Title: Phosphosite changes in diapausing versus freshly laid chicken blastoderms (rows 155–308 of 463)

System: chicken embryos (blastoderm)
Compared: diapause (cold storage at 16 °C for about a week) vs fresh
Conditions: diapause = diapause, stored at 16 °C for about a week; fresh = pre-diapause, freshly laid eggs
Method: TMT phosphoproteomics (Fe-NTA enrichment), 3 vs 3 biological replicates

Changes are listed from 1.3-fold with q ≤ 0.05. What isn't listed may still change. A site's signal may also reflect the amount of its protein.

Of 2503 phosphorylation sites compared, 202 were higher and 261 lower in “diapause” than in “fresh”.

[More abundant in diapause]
gene or accession	residue	protein id	name	fold	same direction in	q
SLC12A4	S1055	A0A1D5PMQ8	Solute carrier family 12 member 4	1.5-fold	3/3	0.007
TP53BP1	S855	A0A1D5P3K1	Tumor protein p53 binding protein 1	1.5-fold	3/3	0.004
MIER1	S379	F1NDG9	Mesoderm induction early response protein 1	1.5-fold	3/3	0.01
APOA1	S77	P08250	Apolipoprotein A-I	1.5-fold	3/3	0.01
TANC1	S269	E1C607	Tetratricopeptide repeat, ankyrin repeat and coiled-coil containing 1	1.5-fold	3/3	0.009
VTG1	S1613+S1614	A0A1D5NUW2	Vitellogenin-1	1.5-fold	3/3	0.02
ERBIN	S839	A0A1D5P2M9	Erbb2 interacting protein	1.5-fold	3/3	0.004
ATF2	S94	G1K360	Cyclic AMP-dependent transcription factor ATF-2	1.5-fold	3/3	0.01
VAT1	S62	A0A3Q2TVY3	Vesicle amine transport 1	1.5-fold	3/3	0.005
MAPT	T279+S283	A0A1D5NUN8	Microtubule-associated protein	1.5-fold	3/3	0.01
MAPT	S426+S433	A0A1D5NUN8	Microtubule-associated protein	1.5-fold	3/3	0.02
RPLP2	S29	A0A1D5PMT8	Ribosomal protein lateral stalk subunit P2	1.5-fold	3/3	0.008
MAPT	S413+S417+S421	A0A1D5NUN8	Microtubule-associated protein	1.5-fold	3/3	0.006
NPDC1	S234	A0A3Q2U7M3	POU-specific domain-containing protein	1.5-fold	3/3	0.004
PWP1	S45+S48	F1NYF5	WD_REPEATS_REGION domain-containing protein	1.5-fold	3/3	0.006
GIGYF2	S381	A0A1D5PV32	GYF domain-containing protein	1.5-fold	3/3	0.003
VTG3	S930	A0A3Q2U347	Vitellogenin-3	1.5-fold	3/3	0.02
CHERP	S920+T922	F1NDZ9	Uncharacterized protein	1.5-fold	3/3	0.004
P02752	S204	P02752	Riboflavin-binding protein	1.5-fold	3/3	0.004
HNRNPA1	S285	Q5ZLB3	Uncharacterized protein	1.5-fold	3/3	0.002
SLC15A4	S302	F1NG54	Solute carrier family 15 member 4	1.5-fold	3/3	0.007
EEF2	S38	Q90705	Elongation factor 2	1.5-fold	3/3	0.03
apoAIV	S258	O93601	Apolipoprotein AIV	1.5-fold	3/3	0.004
FGA	S390+S391	P14448	Fibrinogen alpha chain	1.5-fold	3/3	0.005
D0VX27	S59	D0VX27	Mitochondrial ubiquinol-cytochrome c reductase 7.2 kda protein	1.5-fold	3/3	0.006
A0A3Q2U0J4	S262+S266	A0A3Q2U0J4	Uncharacterized protein	1.5-fold	3/3	0.003
cPITSLRE	S47	Q91013	Protein kinase	1.5-fold	3/3	0.02
ATF1	S208	A0A1L1RQX8	Activating transcription factor 1	1.5-fold	3/3	0.004
PTPN14	S646	F1NVR5	Protein tyrosine phosphatase non-receptor type 14	1.5-fold	3/3	0.02
MAP1B	S1823	E1C1Q2	Microtubule associated protein 1B	1.5-fold	3/3	0.004
EIF2B5	S528	A0A1D5PI21	Eukaryotic translation initiation factor 2B subunit epsilon	1.5-fold	3/3	0.004
SON	T1870	A0A3Q2TXG3	Uncharacterized protein	1.5-fold	3/3	0.02
ARHGAP21	S1529	F1NS04	Uncharacterized protein	1.4-fold	3/3	0.02
TJAP1	S429	E1C4Y9	Uncharacterized protein	1.4-fold	3/3	0.03
TDP1	S92+S93+S94	F1NSQ5	Tyrosyl-DNA phosphodiesterase 1	1.4-fold	3/3	0.02
EPB41L3	S449	A0A1D5PTD2	Erythrocyte membrane protein band 4.1 like 3	1.4-fold	3/3	0.006
FBXL20	T411	A0A1D5PYG2	F-box and leucine rich repeat protein 20	1.4-fold	3/3	0.007
K4Q293	S314	K4Q293	Histidine-rich glycoprotein	1.4-fold	3/3	0.02
PGK2	S203	F1NU17	Phosphoglycerate kinase	1.4-fold	3/3	0.02
M9NCD4	S412	M9NCD4	Tripartite motif-containing protein 28	1.4-fold	3/3	0.006
THRAP3	S320	F1NY54	Uncharacterized protein	1.4-fold	3/3	0.004
SUMO3	S27	Q5ZHQ1	Small ubiquitin-related modifier 3	1.4-fold	3/3	0.01
CBY1	S20	E1BT07	Uncharacterized protein	1.4-fold	3/3	0.02
GRIPAP1	S592+S594+S596	A0A3Q2UAF1	Uncharacterized protein	1.4-fold	3/3	0.02
MTMR1	S48	A0A1D5PA82	Myotubularin related protein 1	1.4-fold	3/3	0.006
PPP6R3	S617	Q5F471	Serine/threonine-protein phosphatase 6 regulatory subunit 3	1.4-fold	3/3	0.01
P02752	S213+S214	P02752	Riboflavin-binding protein	1.4-fold	3/3	0.006
ATF7IP	S292+S293	Q5ZIE8	Activating transcription factor 7-interacting protein 1	1.4-fold	3/3	0.03
RCJMB04_11i7	S185	Q5ZKD8	Ubiquitin carboxyl-terminal hydrolase	1.4-fold	3/3	0.03
A0A3Q2TYK3	S426	A0A3Q2TYK3	Uncharacterized protein	1.4-fold	3/3	0.04
MPRIP	S946	E1BR04	Myosin phosphatase Rho interacting protein	1.4-fold	3/3	0.03
EDC4	S69	A0A1D5P1Q3	Enhancer of mRNA decapping 4	1.4-fold	3/3	0.007
TMSB4X	S44	R4GF71	Thymosin beta	1.4-fold	3/3	0.02
EOMES	S622	R4GH67	T-box_assoc domain-containing protein	1.4-fold	3/3	0.02
PAK4	S525	A0A1D5P8Y3	Non-specific serine/threonine protein kinase	1.4-fold	3/3	0.03
A0A3Q2U7J0	S902	A0A3Q2U7J0	Uncharacterized protein	1.4-fold	3/3	0.004
OSTM1	S294+S297	Q5ZMW4	Uncharacterized protein	1.4-fold	3/3	0.04
NSFL1C	S185	A0A452J7Z5	NSFL1 cofactor p47	1.4-fold	3/3	0.007
ALB	S294	P19121	Albumin	1.4-fold	3/3	0.009
TMF1	S352+S356	F1NHB9	TATA element modulatory factor 1	1.4-fold	3/3	0.006
CAST	S676+S677	A0A3Q2U6J9	Uncharacterized protein	1.4-fold	3/3	0.008
USP24	T2536	E1BZL0	Ubiquitin specific peptidase 24	1.4-fold	3/3	0.02
HECW2	S656	F1NTZ8	HECT, C2 and WW domain containing E3 ubiquitin protein ligase 2	1.4-fold	3/3	0.02
KDM8	S158	F1NW34	Lysine demethylase 8	1.4-fold	3/3	0.02
MAPT	S413+S417	A0A1D5NUN8	Microtubule-associated protein	1.4-fold	3/3	0.005
SON	S1840+S1850	A0A3Q2TXG3	Uncharacterized protein	1.4-fold	3/3	0.02
MAX	S141+S142+S144	P52162	Protein max	1.4-fold	3/3	0.04
TLK2	S158	A0A3Q2TUS7	Tousled like kinase 2	1.4-fold	3/3	0.03
PLG	S144	F1NWX6	Plasminogen	1.4-fold	3/3	0.03
HSF3	S242	A0A3Q2UHT8	Heat shock factor protein 3	1.4-fold	3/3	0.04
SLC12A9	S18	A0A1D5PB75	Uncharacterized protein	1.4-fold	3/3	0.02
OPTN	S452	Q90Z16	Optineurin	1.4-fold	3/3	0.02
PACSIN3	S356	Q1G1I6	PACSIN 3	1.4-fold	3/3	0.009
NAV1	S1097	A0A3Q2U9T6	Neuron navigator 1	1.4-fold	3/3	0.01
RCJMB04_4n21	S267	Q5ZLU2	BIN1 protein	1.4-fold	3/3	0.01
TMEM87B	S513	F1NI39	Transmembrane protein 87A	1.4-fold	3/3	0.007
ABI1	S323	E1BWJ8	Uncharacterized protein	1.4-fold	3/3	0.03

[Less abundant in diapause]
gene	site	accession	protein	fold	same direction in	q
TP53BP2	S489	A0A1D5NY23	Tumor protein p53 binding protein 2	1.7-fold	3/3	0.002
PCASP1	S772	A0A3Q3AYY3	MALT1 paracaspase	1.7-fold	3/3	0.003
PATL1	T191	A0A1D5PJZ8	PAT1 homolog 1, processing body mRNA decay factor	1.7-fold	3/3	0.005
EIF3J	S122	Q5ZKA4	Eukaryotic translation initiation factor 3 subunit J	1.7-fold	3/3	0.004
FAM21C	S853	F1NZV4	CAP-ZIP_m domain-containing protein	1.7-fold	3/3	0.003
COPG2	S468	A0A1D5PLX0	Coatomer subunit gamma	1.7-fold	3/3	0.003
PYGO2	S255	A0A1D5PT44	Pygopus family PHD finger 2	1.7-fold	3/3	0.001
A0A1D5P8D2	S841	A0A1D5P8D2		1.7-fold	3/3	0.001
UIMC1	S541	A0A1D5PZM5	Ubiquitin interaction motif containing 1	1.7-fold	3/3	0.04
SMPD4	S354	A0A1D5NX09	Sphingomyelin phosphodiesterase 4	1.7-fold	3/3	0.01
C15H12orf43	S137	A0A1L1RX41	Chromosome 12 open reading frame 43	1.6-fold	3/3	0.005
PRRC2C	S1974	A0A3Q2U5P0	Proline rich coiled-coil 2C	1.6-fold	3/3	0.002
ANKRD17	S2392	A0A1D5PWZ8	Ankyrin repeat domain 17	1.6-fold	3/3	0.0008
RIF1	S1373	E1C2U2	Telomere-associated protein RIF1	1.6-fold	3/3	0.004
MED1	T1049	E1BUI5	Mediator of RNA polymerase II transcription subunit 1	1.6-fold	3/3	0.004
E1BV10	S490	E1BV10	Chromosome alignment maintaining phosphoprotein 1	1.6-fold	3/3	0.002
MAP7D2	S301+S303	F1NKZ2	MAP7 domain containing 2	1.6-fold	3/3	0.002
C21H1orf174	S168	F1P3V9	Chromosome 1 open reading frame 174	1.6-fold	3/3	0.01
LSM14A	S146	A0A3S5ZP92	Uncharacterized protein	1.6-fold	3/3	0.006
ATP2B1	T1150	Q98SH2	Plasma membrane calcium-transporting ATPase 1	1.6-fold	3/3	0.003
SAP130	S418	E1BRK2	Histone deacetylase complex subunit SAP130	1.6-fold	3/3	0.005
CWC25	S245	E1BYR4	CWC25 spliceosome associated protein homolog	1.6-fold	3/3	0.02
RBBP6	S823	E1C4G3	RB binding protein 6, ubiquitin ligase	1.6-fold	3/3	0.005
CAAP1	S250	E1BSD0	Caspase activity and apoptosis inhibitor 1	1.6-fold	3/3	0.004
SON	T2027+S2038	A0A3Q2TXG3	Uncharacterized protein	1.6-fold	3/3	0.01
NKAPL	S50	Q5ZIJ3	Nkap_C domain-containing protein	1.6-fold	3/3	0.003
MAP1B	S1925	E1C1Q2	Microtubule associated protein 1B	1.6-fold	3/3	0.002
CZH18ORF25	S146+S148+S150	A0A1D5PPP4	RNF111_N domain-containing protein	1.6-fold	3/3	0.003
RFC1	S71	F1NEP9	Replication factor C subunit 1	1.6-fold	3/3	0.006
SETD2	S307	A0A3Q3AH13	Histone-lysine N-methyltransferase	1.6-fold	3/3	0.002
CEP170	S1111	A0A3Q2U952	Centrosomal protein 170	1.6-fold	3/3	0.005
LOC112530206	S281	A0A1D5PGZ2	Zinc finger and BTB domain containing 8A	1.6-fold	3/3	0.002
NUP214	S1344	A0A1D5PJM6	Nucleoporin 214	1.6-fold	3/3	0.002
TRA2B	S22	Q9DDU8	Transformer-2 beta	1.6-fold	3/3	0.007
BCLAF1	S531	A0A1D5PC74	BCL2 associated transcription factor 1	1.6-fold	3/3	0.01
sirt1	S34	Q68BG0	NAD-dependent deacetylase SIRT1	1.6-fold	3/3	0.002
PDLIM1	T178	A0A1D5NU14	PDZ and LIM domain 1	1.6-fold	3/3	0.04
EPB41L3	T475	A0A1D5PTD2	Erythrocyte membrane protein band 4.1 like 3	1.6-fold	3/3	0.002
LOC107057625	S293+S295	A0A3Q2UBX8	A-kinase anchoring protein 8	1.6-fold	3/3	0.005
CLTA	S167	Q5ZHR7	Clathrin light chain	1.6-fold	3/3	0.003
PRRC2C	S1093	A0A3Q2U5P0	Proline rich coiled-coil 2C	1.6-fold	3/3	0.004
ZC3H18	S801	E1C1G5	Zinc finger CCCH-type containing 18	1.6-fold	3/3	0.007
NACAD	T110	A0A3Q2U8F5	NAC-A/B domain-containing protein	1.6-fold	3/3	0.004
FIP1L1	T242	E1BWP4	Fip1 domain-containing protein	1.6-fold	3/3	0.004
MED1	S1401	E1BUI5	Mediator of RNA polymerase II transcription subunit 1	1.6-fold	3/3	0.004
FXR1	S603	Q5F3S6	Uncharacterized protein	1.5-fold	3/3	0.007
MAP1B	S1260	E1C1Q2	Microtubule associated protein 1B	1.5-fold	3/3	0.004
MAP1B	T1837	E1C1Q2	Microtubule associated protein 1B	1.5-fold	3/3	0.007
CZH18ORF25	S148	A0A1D5PPP4	RNF111_N domain-containing protein	1.5-fold	3/3	0.004
PNN	S666	E1C2F2	Pinin, desmosome associated protein	1.5-fold	3/3	0.002
ZNF687	S136	A0A1D5PTU9	Zinc finger protein 687	1.5-fold	3/3	0.004
PHF3	S1676	A0A1D5NXL6	PHD finger protein 3	1.5-fold	3/3	0.01
AKAP12	S723+S725	A0A1D5PLE4	A-kinase anchoring protein 12	1.5-fold	3/3	0.007
A0A3Q2UDL2	S502	A0A3Q2UDL2		1.5-fold	3/3	0.02
LEO1	S209	A0A1D5PHE8	Uncharacterized protein	1.5-fold	3/3	0.004
NEFM	S634+T640+T646	P16053	Neurofilament medium polypeptide	1.5-fold	3/3	0.01
V9GW36	T563	V9GW36	Alpha thalassemia/mental retardation syndrome	1.5-fold	3/3	0.04
CDYL	S474	A0A1D5PIT9	Chromo domain-containing protein	1.5-fold	3/3	0.02
ATF7IP	S672	Q5ZIE8	Activating transcription factor 7-interacting protein 1	1.5-fold	3/3	0.008
RNF113B	S75	Q67ER3	Zinc finger protein 183	1.5-fold	3/3	0.02
TCOF1	T297	F1NRG3	LisH domain-containing protein	1.5-fold	3/3	0.02
CARMIL1	S1346	A0A1D5P3Y7	Uncharacterized protein	1.5-fold	3/3	0.004
CEP170	S822	A0A3Q2U952	Centrosomal protein 170	1.5-fold	3/3	0.007
CTTN	S417	A0A3Q2UHE4	SH3 domain-containing protein	1.5-fold	3/3	0.003
MAP1B	S1993	E1C1Q2	Microtubule associated protein 1B	1.5-fold	3/3	0.004
MAP1B	S899+S902+S903	E1C1Q2	Microtubule associated protein 1B	1.5-fold	3/3	0.02
SYAP1	S7	F1NI13	BSD domain-containing protein	1.5-fold	3/3	0.008
D2XSJ5	S143	D2XSJ5	Claspin variant 1	1.5-fold	3/3	0.004
A0A1D5PDV7	S104	A0A1D5PDV7	Uncharacterized protein	1.5-fold	3/3	0.01
RBMXL1	S252	F1NZD3	RRM domain-containing protein	1.5-fold	3/3	0.007
TBC1D5	S590	E1BRI4	TBC1 domain family member 5	1.5-fold	3/3	0.004
MAP1A	S1309	F1P3R3	Microtubule associated protein 1A	1.5-fold	3/3	0.02
MAP1B	T1889	E1C1Q2	Microtubule associated protein 1B	1.5-fold	3/3	0.03
E1BV10	S613	E1BV10	Chromosome alignment maintaining phosphoprotein 1	1.5-fold	3/3	0.007
CLIP1	S198+S207	O42184	CAP-Gly domain-containing linker protein 1	1.5-fold	3/3	0.02
ILRUN	S215	Q5F3N9	Protein ILRUN	1.5-fold	3/3	0.02
SEC31B	T821	A0A3Q2TX69	SEC31 homolog B, COPII coat complex component	1.5-fold	3/3	0.01